Armcx5 (Armadillo repeat-containing X-linked protein 5) in Mus musculus

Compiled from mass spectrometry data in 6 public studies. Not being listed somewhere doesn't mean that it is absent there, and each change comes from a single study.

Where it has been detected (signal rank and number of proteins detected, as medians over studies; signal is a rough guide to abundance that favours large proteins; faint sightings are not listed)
- cardiomyocytes | #700 of 5500 (1 study)
- glomeruli | #2100 of 9700 (1 study)
- gonadal white adipocytes | #3200 of 7600 (1 study)

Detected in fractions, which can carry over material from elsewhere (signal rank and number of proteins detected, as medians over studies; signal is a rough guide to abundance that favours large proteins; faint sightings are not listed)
- gonadal white adipocytes, culture medium | #850 of 6900 (1 study)

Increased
- postnatal day 15 vs day 10, in oocytes isolated from mouse ovaries: 5.8-fold (n=6)

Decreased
- CYLD-deficient vs wild-type, day 3 of reprogramming, in mouse embryonic fibroblasts and early iPSC colonies during reprogramming with Yamanaka factors: 2.2-fold (n=3)
- CYLD-deficient vs wild-type, day 4 of reprogramming, in mouse embryonic fibroblasts and early iPSC colonies during reprogramming with Yamanaka factors: 2.5-fold (n=3)
- medium from Atg7 knockout adipocytes vs medium from wild type adipocytes, both on high-fat diet, in medium conditioned for 24 h by gonadal white adipose tissue adipocytes from high-fat-diet-fed mice: 2.2-fold (n=4)

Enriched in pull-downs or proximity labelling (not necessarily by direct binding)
- APEX2-CDK3 proximity labeling vs control AAV, in biotin-phenol proximity-labeled streptavidin pull-downs from AAV-infected primary mouse cortical neurons: quantified only in APEX2-CDK3 (n=3)